Title: Rhodotorula toruloides RHTO_03663 – 50S ribosomal protein L10

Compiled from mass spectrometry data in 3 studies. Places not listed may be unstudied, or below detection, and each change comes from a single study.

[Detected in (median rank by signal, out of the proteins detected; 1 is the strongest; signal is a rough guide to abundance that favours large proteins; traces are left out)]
- cultured cells  #1100 of 2800 (3 studies, 1100 to 1700)

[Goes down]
- Rhodotorula toruloides CBS 14 cells grown in batch bioreactor cultures under nitrogen limitation | xylose vs glucose as sole carbon source | 1.9× (n=3)
- Rhodotorula toruloides cells grown on xylose in batch bioreactors | 120 h stationary phase vs 48 h exponential phase | 1.9× (n=3)
- Rhodotorula toruloides cells grown on xylose in batch bioreactors | 168 h late stationary phase vs 48 h exponential phase | 2× (n=3)